**Arabidopsis thaliana UBC4, Ubiquitin-conjugating enzyme E2 4**

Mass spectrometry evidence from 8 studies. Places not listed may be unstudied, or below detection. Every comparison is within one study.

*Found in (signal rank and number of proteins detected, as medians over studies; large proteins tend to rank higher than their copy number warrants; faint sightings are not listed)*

seed  rank 2600 of 7800 (1 study)
seedling  rank 2400 of 6200 (4 studies, 2000 to 2900)
whole plant  rank 3300 of 7700 (2 studies)

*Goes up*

seeds of Arabidopsis thaliana accession Cvi-0 vs seeds of Arabidopsis thaliana accession Col-0; Cvi-0 vs Col-0, imbibed seeds, monosomal fraction: 2.9-fold (n=3)
seeds of Arabidopsis thaliana accession Cvi-0 vs seeds of Arabidopsis thaliana accession Col-0; Cvi-0 vs Col-0, imbibed seeds, polysomal fraction: 2.8-fold (n=3)

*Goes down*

seedlings of Arabidopsis thaliana Col-0; 150 mM NaCl for 2 days vs untreated, in Col-0: 2.4-fold (n=3)